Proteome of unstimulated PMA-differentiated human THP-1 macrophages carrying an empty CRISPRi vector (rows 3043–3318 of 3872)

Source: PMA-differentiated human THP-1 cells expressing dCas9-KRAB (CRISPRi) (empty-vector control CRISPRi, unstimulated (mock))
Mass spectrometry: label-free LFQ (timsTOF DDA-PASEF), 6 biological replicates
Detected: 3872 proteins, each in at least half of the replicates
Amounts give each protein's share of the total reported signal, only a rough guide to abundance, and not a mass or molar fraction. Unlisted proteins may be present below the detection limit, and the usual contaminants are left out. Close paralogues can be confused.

MAP2K3 (Dual specificity mitogen-activated protein kinase kinase 3): 34 ppm; KIFC1 (Kinesin-like protein KIFC1): 34 ppm; EXOC7 (Exocyst complex component 7): 34 ppm; TMED3 (Transmembrane emp24 domain-containing protein 3): 34 ppm; DCAF8 (DDB1- and CUL4-associated factor 8): 34 ppm; CARD19 (Caspase recruitment domain-containing protein 19): 34 ppm; CERT1 (Ceramide transfer protein): 34 ppm; LACC1 (Purine nucleoside phosphorylase LACC1): 33 ppm; MTOR (Serine/threonine-protein kinase mTOR): 33 ppm; ERBIN (Erbin): 33 ppm; URB2 (Unhealthy ribosome biogenesis protein 2 homolog): 33 ppm; SLC7A1 (High affinity cationic amino acid transporter 1): 33 ppm; ALDH5A1 (Succinate-semialdehyde dehydrogenase, mitochondrial): 33 ppm.
ROCK1 (Rho-associated protein kinase 1): 33 ppm; RPP30 (Ribonuclease P protein subunit p30): 33 ppm; COIL (Coilin): 33 ppm; TRIM56 (E3 ubiquitin-protein ligase TRIM56): 33 ppm; IGFBP3 (Insulin-like growth factor-binding protein 3): 33 ppm; PRAG1 (Inactive tyrosine-protein kinase PRAG1): 33 ppm; OXR1 (Oxidation resistance protein 1): 33 ppm; BCKDK (Branched-chain alpha-ketoacid dehydrogenase kinase): 33 ppm; CASP3 (Caspase-3): 33 ppm; PNO1 (RNA-binding protein PNO1): 33 ppm; EIPR1 (EARP and GARP complex-interacting protein 1): 33 ppm; MRPS26 (Small ribosomal subunit protein mS26): 33 ppm; SLC27A3 (Long-chain fatty acid transport protein 3): 33 ppm.
ITPRIP (Inositol 1,4,5-trisphosphate receptor-interacting protein): 33 ppm; LMAN2L (VIP36-like protein): 33 ppm; MFAP1 (Microfibrillar-associated protein 1): 33 ppm; AK6 (Adenylate kinase isoenzyme 6): 33 ppm; HOMER3 (Homer protein homolog 3): 33 ppm; QSOX2 (Sulfhydryl oxidase 2): 33 ppm; MZT2A/MZT2B (Mitotic-spindle organizing protein 2A): 33 ppm; GOLM2 (Protein GOLM2): 33 ppm; CUL5 (Cullin-5): 33 ppm; GCLM (Glutamate--cysteine ligase regulatory subunit): 33 ppm; MRPL28 (Large ribosomal subunit protein bL28m): 33 ppm; APLP2 (Amyloid beta precursor like protein 2): 33 ppm; MLST8 (Target of rapamycin complex subunit LST8): 33 ppm.
CC2D1B (Coiled-coil and C2 domain-containing protein 1B): 33 ppm; BYSL (Bystin): 33 ppm; MYH10 (Myosin-10): 33 ppm; KIAA2013 (Uncharacterized protein KIAA2013): 33 ppm; FAM50A/FAM50B (Protein FAM50A): 33 ppm; BOD1L1 (Biorientation of chromosomes in cell division protein 1-like 1): 33 ppm; MAPKAPK3 (MAP kinase-activated protein kinase 3): 33 ppm; PSD4 (PH and SEC7 domain-containing protein 4): 32 ppm; UBE3A (Ubiquitin-protein ligase E3A): 32 ppm; CPEB2/CPEB3/CPEB4 (Cytoplasmic polyadenylation element-binding protein 2): 32 ppm; ARFGAP1 (ADP-ribosylation factor GTPase-activating protein 1): 32 ppm; RFC4 (Replication factor C subunit 4): 32 ppm; ZW10 (Centromere/kinetochore protein zw10 homolog): 32 ppm.
DDX52 (Probable ATP-dependent RNA helicase DDX52): 32 ppm; CHD8 (Chromodomain-helicase-DNA-binding protein 8): 32 ppm; PGPEP1 (Pyroglutamyl-peptidase 1): 32 ppm; INTS15 (Integrator complex subunit 15): 32 ppm; NDUFAF1 (Complex I intermediate-associated protein 30, mitochondrial): 32 ppm; DDX20 (Probable ATP-dependent RNA helicase DDX20): 32 ppm; EMC3 (ER membrane protein complex subunit 3): 32 ppm; PPWD1 (Peptidylprolyl isomerase domain and WD repeat-containing protein 1): 32 ppm; EED (Polycomb protein EED): 32 ppm; CWC27 (Spliceosome-associated protein CWC27 homolog): 32 ppm; NHLRC2 (NHL repeat-containing protein 2): 32 ppm; CCDC43 (Coiled-coil domain-containing protein 43): 32 ppm; LAS1L (Ribosomal biogenesis protein LAS1L): 32 ppm.
PMM2 (Phosphomannomutase 2): 32 ppm; STX3 (Syntaxin-3): 32 ppm; MPHOSPH10 (U3 small nucleolar ribonucleoprotein protein MPP10): 32 ppm; BIRC6 (Dual E2 ubiquitin-conjugating enzyme/E3 ubiquitin-protein ligase BIRC6): 32 ppm; RFC5 (Replication factor C subunit 5): 32 ppm; NDUFAF4 (NADH dehydrogenase [ubiquinone] 1 alpha subcomplex assembly factor 4): 32 ppm; VPS11 (Vacuolar protein sorting-associated protein 11 homolog): 32 ppm; NOB1 (RNA-binding protein NOB1): 32 ppm; ADNP (Activity-dependent neuroprotector homeobox protein): 32 ppm; CRELD1 (Protein disulfide isomerase CRELD1): 31 ppm; RMC1 (Regulator of MON1-CCZ1 complex): 31 ppm; TRIOBP (TRIO and F-actin-binding protein): 31 ppm; LNPEP (Leucyl-cystinyl aminopeptidase): 31 ppm.
POP7 (Ribonuclease P protein subunit p20): 31 ppm; GTF3C4 (General transcription factor 3C polypeptide 4): 31 ppm; AGAP3 (Arf-GAP with GTPase, ANK repeat and PH domain-containing protein 3): 31 ppm; PTPA (Serine/threonine-protein phosphatase 2A activator): 31 ppm; PAG1 (Phosphoprotein associated with glycosphingolipid-enriched microdomains 1): 31 ppm; ARFIP1 (Arfaptin-1): 31 ppm; POLR1B (DNA-directed RNA polymerase I subunit RPA2): 31 ppm; FBXL20 (F-box/LRR-repeat protein 20): 31 ppm; NUDCD2 (NudC domain-containing protein 2): 31 ppm; INTS4 (Integrator complex subunit 4): 31 ppm; HCCS (Holocytochrome c-type synthase): 31 ppm; UBQLN2 (Ubiquilin-2): 31 ppm; ADD1 (Alpha-adducin): 31 ppm.
STRN4 (Striatin-4): 31 ppm; GNL2 (Nucleolar GTP-binding protein 2): 31 ppm; RSF1 (Remodeling and spacing factor 1): 31 ppm; PIN4 (Peptidyl-prolyl cis-trans isomerase NIMA-interacting 4): 31 ppm; NDUFA7 (NADH dehydrogenase [ubiquinone] 1 alpha subcomplex subunit 7): 31 ppm; NEMF (Ribosome quality control complex subunit NEMF): 31 ppm; XAB2 (Pre-mRNA-splicing factor SYF1): 31 ppm; NOC4L (Nucleolar complex protein 4 homolog): 31 ppm; OVCA2 (Esterase OVCA2): 31 ppm; SLAIN2 (SLAIN motif-containing protein 2): 31 ppm; THEMIS2 (Protein THEMIS2): 31 ppm; MYL9 (Myosin regulatory light polypeptide 9): 31 ppm; TMEM201 (Transmembrane protein 201): 31 ppm.
MPI (Mannose-6-phosphate isomerase): 31 ppm; AATF (Protein AATF): 31 ppm; IKBKB (Inhibitor of nuclear factor kappa-B kinase subunit beta): 31 ppm; ABI2 (Abl interactor 2): 31 ppm; AKAP8L (A-kinase anchor protein 8-like): 31 ppm; QRSL1 (Glutamyl-tRNA(Gln) amidotransferase subunit A, mitochondrial): 31 ppm; COPS7B (COP9 signalosome complex subunit 7b): 31 ppm; OXSM (3-oxoacyl-[acyl-carrier-protein] synthase, mitochondrial): 31 ppm; DIDO1 (Death-inducer obliterator 1): 31 ppm; CMPK2 (UMP-CMP kinase 2, mitochondrial): 30 ppm; ATF3 (Cyclic AMP-dependent transcription factor ATF-3): 30 ppm; INTS3 (Integrator complex subunit 3): 30 ppm; MAGEB2 (Melanoma-associated antigen B2): 30 ppm.
UBR5 (E3 ubiquitin-protein ligase UBR5): 30 ppm; BABAM1 (BRISC and BRCA1-A complex member 1): 30 ppm; TRNT1 (CCA tRNA nucleotidyltransferase 1, mitochondrial): 30 ppm; GNPNAT1 (Glucosamine 6-phosphate N-acetyltransferase): 30 ppm; ARMC1 (Armadillo repeat-containing protein 1): 30 ppm; ERAL1 (GTPase Era, mitochondrial): 30 ppm; MRPS12 (Small ribosomal subunit protein uS12m): 30 ppm; INSR (Insulin receptor): 30 ppm; RPIA (Ribose-5-phosphate isomerase): 30 ppm; TMEM209 (Transmembrane protein 209): 30 ppm; RBM27 (RNA-binding protein 27): 30 ppm; OSBPL9 (Oxysterol-binding protein-related protein 9): 30 ppm; IRF5 (Interferon regulatory factor 5): 30 ppm.
MRRF (Ribosome-recycling factor, mitochondrial): 30 ppm; MSH6 (DNA mismatch repair protein Msh6): 30 ppm; EIF4G3 (Eukaryotic translation initiation factor 4 gamma 3): 30 ppm; EML2 (Echinoderm microtubule-associated protein-like 2): 30 ppm; PSAT1 (Phosphoserine aminotransferase): 30 ppm; PNKD (Probable thioesterase PNKD): 30 ppm; ZRANB2 (Zinc finger Ran-binding domain-containing protein 2): 30 ppm; DDI2 (Protein DDI1 homolog 2): 30 ppm; CNOT9 (CCR4-NOT transcription complex subunit 9): 30 ppm; TMEM115 (Transmembrane protein 115): 30 ppm; DOP1B (Protein DOP1B): 30 ppm; TMEM11 (Transmembrane protein 11, mitochondrial): 30 ppm; ISG20L2 (Interferon-stimulated 20 kDa exonuclease-like 2): 29 ppm.
CSF1R (Macrophage colony-stimulating factor 1 receptor): 29 ppm; B3GLCT (Beta-1,3-glucosyltransferase): 29 ppm; PPP2R1B (Serine/threonine-protein phosphatase 2A 65 kDa regulatory subunit A beta isoform): 29 ppm; RASAL3 (RAS protein activator like-3): 29 ppm; WBP11 (WW domain-binding protein 11): 29 ppm; ATAD2 (ATPase family AAA domain-containing protein 2): 29 ppm; YBX3 (Y-box-binding protein 3): 29 ppm; PEX19 (Peroxisomal biogenesis factor 19): 29 ppm; HMBS (Porphobilinogen deaminase): 29 ppm; PIP5K1C (Phosphatidylinositol 4-phosphate 5-kinase type-1 gamma): 29 ppm; MTERF3 (Transcription termination factor 3, mitochondrial): 29 ppm; CDC27 (Cell division cycle protein 27 homolog): 29 ppm; SCRIB (Protein scribble homolog): 29 ppm.
AGRN (Agrin): 29 ppm; P4HA2 (Prolyl 4-hydroxylase subunit alpha-2): 29 ppm; ATL2 (Atlastin-2): 29 ppm; MPC2 (Mitochondrial pyruvate carrier 2): 29 ppm; GALNT6 (Polypeptide N-acetylgalactosaminyltransferase 6): 29 ppm; TIA1 (Cytotoxic granule associated RNA binding protein TIA1): 29 ppm; TRIT1 (tRNA dimethylallyltransferase): 29 ppm; NOL9 (Polynucleotide 5'-hydroxyl-kinase NOL9): 29 ppm; EEF1A2 (Elongation factor 1-alpha 2): 29 ppm; COPG2 (Coatomer subunit gamma-2): 29 ppm; NUDT9 (ADP-ribose pyrophosphatase, mitochondrial): 29 ppm; ALDH4A1 (Delta-1-pyrroline-5-carboxylate dehydrogenase, mitochondrial): 29 ppm; ZNRD2 (Protein ZNRD2): 29 ppm.
DPP9 (Dipeptidyl peptidase 9): 28 ppm; ADARB1 (Double-stranded RNA-specific editase 1): 28 ppm; PSD3 (PH and SEC7 domain-containing protein 3): 28 ppm; PSTPIP1 (Proline-serine-threonine phosphatase-interacting protein 1): 28 ppm; UBE2Z (Ubiquitin-conjugating enzyme E2 Z): 28 ppm; MORC2 (ATPase MORC2): 28 ppm; SYAP1 (Synapse-associated protein 1): 28 ppm; SGTB (Small glutamine-rich tetratricopeptide repeat-containing protein beta): 28 ppm; AKT1 (RAC-alpha serine/threonine-protein kinase): 28 ppm; CNOT7 (CCR4-NOT transcription complex subunit 7): 28 ppm; FRYL (Protein furry homolog-like): 28 ppm; UTP23 (rRNA-processing protein UTP23 homolog): 28 ppm; RAB4B (Ras-related protein Rab-4B): 28 ppm.
ATG4B (Cysteine protease ATG4B): 28 ppm; BDH1 (D-beta-hydroxybutyrate dehydrogenase, mitochondrial): 28 ppm; GATB (Glutamyl-tRNA(Gln) amidotransferase subunit B, mitochondrial): 28 ppm; TKFC (Triokinase/FMN cyclase): 28 ppm; WASHC4 (WASH complex subunit 4): 28 ppm; LDAH (Lipid droplet-associated hydrolase): 28 ppm; DCAF13 (DDB1- and CUL4-associated factor 13): 28 ppm; RIF1 (Telomere-associated protein RIF1): 28 ppm; STK38L (Serine/threonine-protein kinase 38-like): 28 ppm; PIEZO1 (Piezo-type mechanosensitive ion channel component 1): 28 ppm; CDK12 (Cyclin-dependent kinase 12): 28 ppm; PNKP (Bifunctional polynucleotide phosphatase/kinase): 28 ppm; MSH2 (DNA mismatch repair protein Msh2): 28 ppm.
CD2AP (CD2-associated protein): 28 ppm; ZMYND8 (MYND-type zinc finger-containing chromatin reader ZMYND8): 28 ppm; MEAK7 (MTOR-associated protein MEAK7): 28 ppm; DNTTIP1 (Deoxynucleotidyltransferase terminal-interacting protein 1): 28 ppm; GALE (UDP-glucose 4-epimerase): 28 ppm; EPB41L3 (Band 4.1-like protein 3): 28 ppm; TRAPPC6B (Trafficking protein particle complex subunit 6B): 28 ppm; TTC13 (Tetratricopeptide repeat protein 13): 28 ppm; HINT3 (Adenosine 5'-monophosphoramidase HINT3): 28 ppm; ACAP2 (Arf-GAP with coiled-coil, ANK repeat and PH domain-containing protein 2): 28 ppm; AAMP (Angio-associated migratory cell protein): 28 ppm; MRPS2 (Small ribosomal subunit protein uS2m): 27 ppm; FKBP9 (Peptidyl-prolyl cis-trans isomerase FKBP9): 27 ppm.
NBAS (NBAS subunit of NRZ tethering complex): 27 ppm; SARAF (Store-operated calcium entry-associated regulatory factor): 27 ppm; SEC24B (Protein transport protein Sec24B): 27 ppm; ERI3 (ERI1 exoribonuclease 3): 27 ppm; IMPDH1 (Inosine-5'-monophosphate dehydrogenase 1): 27 ppm; ADPRS (ADP-ribosylhydrolase ARH3): 27 ppm; MGMT (Methylated-DNA--protein-cysteine methyltransferase): 27 ppm; INTS13 (Integrator complex subunit 13): 27 ppm; DYNLL2 (Dynein light chain 2, cytoplasmic): 27 ppm; ALAD (Delta-aminolevulinic acid dehydratase): 27 ppm; PLSCR1 (Phospholipid scramblase 1): 27 ppm; MAPKAP1 (Target of rapamycin complex 2 subunit MAPKAP1): 27 ppm; UBAP2 (Ubiquitin-associated protein 2): 27 ppm.
ELMO1 (Engulfment and cell motility protein 1): 27 ppm; NUDT19 (Acyl-coenzyme A diphosphatase NUDT19): 27 ppm; ZEB2 (Zinc finger E-box-binding homeobox 2): 27 ppm; RALBP1 (RalA-binding protein 1): 27 ppm; STRN3 (Striatin-3): 27 ppm; DMD (Dystrophin): 27 ppm; GALK2 (N-acetylgalactosamine kinase): 27 ppm; PPP2R5E (Serine/threonine-protein phosphatase 2A 56 kDa regulatory subunit epsilon isoform): 27 ppm; PRPSAP2 (Phosphoribosyl pyrophosphate synthase-associated protein 2): 27 ppm; HACL1 (2-hydroxyacyl-CoA lyase 1): 27 ppm; ITFG1 (T-cell immunomodulatory protein): 27 ppm; SMPD4 (Sphingomyelin phosphodiesterase 4): 27 ppm; ELOA (Elongin-A): 27 ppm.
FLAD1 (FAD synthase): 27 ppm; TTC4 (Tetratricopeptide repeat protein 4): 27 ppm; TPRG1L (Tumor protein p63-regulated gene 1-like protein): 27 ppm; ASH2L (Set1/Ash2 histone methyltransferase complex subunit ASH2): 27 ppm; SSBP3/SSBP2 (Single-stranded DNA-binding protein 3): 27 ppm; SNX17 (Sorting nexin-17): 27 ppm; GSK3B (Glycogen synthase kinase-3 beta): 27 ppm; TBXAS1 (Thromboxane-A synthase): 27 ppm; HSD11B1 (11-beta-hydroxysteroid dehydrogenase 1): 27 ppm; LGALS3BP (Galectin-3-binding protein): 27 ppm; NOP53 (Ribosome biogenesis protein NOP53): 27 ppm; MRPS16 (Small ribosomal subunit protein bS16m): 27 ppm; COMMD8 (COMM domain-containing protein 8): 27 ppm.
LRRC40 (Leucine-rich repeat-containing protein 40): 27 ppm; SEC24A (Protein transport protein Sec24A): 27 ppm; NF1 (Neurofibromin): 26 ppm; LCLAT1 (Lysocardiolipin acyltransferase 1): 26 ppm; MAP7D1 (MAP7 domain-containing protein 1): 26 ppm; PAPOLA (Poly(A) polymerase alpha): 26 ppm; DRG2 (Developmentally-regulated GTP-binding protein 2): 26 ppm; HS1BP3 (HCLS1-binding protein 3): 26 ppm; ASMTL (Probable bifunctional dTTP/UTP pyrophosphatase/methyltransferase protein): 26 ppm; ZNF800 (Zinc finger protein 800): 26 ppm; PLEKHO1 (Pleckstrin homology domain-containing family O member 1): 26 ppm; SPATS2L (SPATS2-like protein): 26 ppm; GFM2 (Ribosome-releasing factor 2, mitochondrial): 26 ppm.
MOSPD2 (Motile sperm domain-containing protein 2): 26 ppm; LMBRD1 (Lysosomal cobalamin transport escort protein LMBD1): 26 ppm; FOSL2 (Fos-related antigen 2): 26 ppm; GIPC3 (PDZ domain-containing protein GIPC3): 26 ppm; CDC123 (Translation initiation factor eIF2 assembly protein): 26 ppm; FN3KRP (Ketosamine-3-kinase): 26 ppm; TMEM87B (Transmembrane protein 87B): 26 ppm; FHL1 (Four and a half LIM domains protein 1): 26 ppm; TXNL4A (Thioredoxin-like protein 4A): 26 ppm; DDX28 (Probable ATP-dependent RNA helicase DDX28): 26 ppm; CGAS (Cyclic GMP-AMP synthase): 26 ppm; DNAJC2 (DnaJ homolog subfamily C member 2): 26 ppm; RBBP6 (E3 ubiquitin-protein ligase RBBP6): 26 ppm.
TRIR (Telomerase RNA component interacting RNase): 26 ppm; ARHGAP25 (Rho GTPase-activating protein 25): 26 ppm; USP4 (Ubiquitin carboxyl-terminal hydrolase 4): 26 ppm.